## NTF2, Nuclear transport factor 2 in Candida albicans

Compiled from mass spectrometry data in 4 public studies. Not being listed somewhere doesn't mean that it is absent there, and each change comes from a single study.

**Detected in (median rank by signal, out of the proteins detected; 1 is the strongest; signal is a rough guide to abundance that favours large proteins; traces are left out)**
- cultured cells; #400 of 3600 (3 studies, 230 to 640)
- bone marrow-derived macrophages (Mus musculus with Candida albicans); #3100 of 9300 (1 study)

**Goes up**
- 60 min copper stress vs before copper, wild type, in Candida albicans cells: 2× (n=2)